Dihydroactinidiolide

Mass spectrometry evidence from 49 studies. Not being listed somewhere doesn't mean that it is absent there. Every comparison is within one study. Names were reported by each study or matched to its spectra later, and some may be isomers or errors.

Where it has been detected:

- seawater (microbial community)  8 studies
- coastal seawater (microbial community)  6 studies
- whole plant (Arabidopsis thaliana)  2 studies
- cultured cells (Synechococcus elongatus)  2 studies
- stromatolite (microbial community)  2 studies
- river water (microbial community)  2 studies
- seawater dissolved organic matter (microbial community)  2 studies
- plant tissue (Begonia cucullata)  1 study
- plant tissue (Bombax ceiba)  1 study
- dark tea (Camellia sinensis)  1 study
- feces (Ceratotherium simum simum)  1 study
- cultured cells (Chlorogloeopsis fritschii)  1 study
- several tissues (Coriandrum sativum)  1 study
- cultured cells (Desmonostoc sp. PCC 7906)  1 study
- plant tissue (Dioscorea bulbifera)  1 study
- cultured cells (Epicoccum nigrum)  1 study
- fruit (Eriobotrya japonica)  1 study
- plant extract (Euphorbiaceae)  1 study
- feces (Homo sapiens)  1 study
- plant tissue (Hypericum longistylum)  1 study
- plant tissue (Lonicera japonica)  1 study
- plant tissue (Lycium chinense)  1 study
- silage (Medicago sativa)  1 study
- leaf (Nicotiana benthamiana)  1 study
- cultured cells (Nostoc punctiforme)  1 study
- several tissues (Nyssa sinensis)  1 study
- plant tissue (Oenanthe javanica)  1 study
- several tissues (Osmanthus fragrans)  1 study
- cultured cells (Phormidium molle)  1 study
- plant tissue (Pleuropterus multiflorus)  1 study
- cultured cells (Pseudo-nitzschia cuspidata)  1 study
- plant tissue (Quercus aliena)  1 study
- plant tissue (Solanum nigrum)  1 study
- several tissues (Solidago canadensis)  1 study
- cultured cells (Stanieria cyanosphaera)  1 study
- cultured cells (Streptomyces scabies)  1 study
- algae extract (Synechococcus)  1 study
- algae extract (Synechococcus sp.)  1 study
- cultured cells (Trichormus variabilis)  1 study
- algae extract (algae)  1 study
- algae (algae (species not stated))  1 study
- sea spray aerosol (microbial community)  1 study
- beach seawater (microbial community)  1 study
- environmental samples (microbial community)  1 study
- ocean (microbial community)  1 study
- sea surface microlayer (microbial community)  1 study
- kelp forest seawater (microbial community)  1 study
- open ocean seawater (microbial community)  1 study
- pier surface seawater (microbial community)  1 study
- red tide seawater (microbial community)  1 study
- sea foam (microbial community)  1 study
- algae extract (unidentified marine algae)  1 study

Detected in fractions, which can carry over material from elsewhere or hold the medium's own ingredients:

- coastal seawater, dissolved organic matter (microbial community)  3 studies
- cultured cells, culture medium (Synechococcus elongatus)  2 studies
- cultured cells, culture medium (Calothrix sp.)  1 study
- cultured cells, culture medium (Chlorogloeopsis fritschii)  1 study
- cultured cells, culture medium (Desmonostoc sp. PCC 7906)  1 study
- cultured cells, culture medium (Fischerella muscicola)  1 study
- cultured cells, culture medium (Leptolyngbya boryana)  1 study
- cultured cells, culture medium (Nodularia sphaerocarpa)  1 study
- cultured cells, culture medium (Nostoc punctiforme)  1 study
- cultured cells, culture medium (Nostoc sp. PCC 7120)  1 study
- cultured cells, culture medium (Oscillatoria acuminata)  1 study
- cultured cells, culture medium (Phormidium molle)  1 study
- cultured cells, culture medium (Pseudo-nitzschia delicatissima)  1 study
- cultured cells, culture medium (Pseudo-nitzschia galaxiae)  1 study
- cultured cells, culture medium (Pseudo-nitzschia multiseries)  1 study
- cultured cells, culture medium (Pseudo-nitzschia subpacifica)  1 study
- cultured cells, culture medium (Stanieria cyanosphaera)  1 study
- cultured cells, culture medium (Synechococcus sp.)  1 study
- cultured cells, culture medium (Synechocystis sp.)  1 study
- cultured cells, culture medium (Tolypothrix tenuis)  1 study
- cultured cells, culture medium (Trichormus variabilis)  1 study
- seawater, dissolved organic matter (microbial community)  1 study
- stromatolite barrage pool water, dissolved organic matter (microbial community)  1 study
- coral reef seawater, dissolved organic matter (microbial community)  1 study
- seawater, PPL-extractable dissolved organic matter (microbial community)  1 study
- river water, PPL-extractable dissolved organic matter (microbial community)  1 study
- surf zone water, PPL-extractable dissolved organic matter (microbial community)  1 study

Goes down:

- fruit flesh of loquat cultivars; white-fleshed vs orange-fleshed cultivars: 11x (n=7)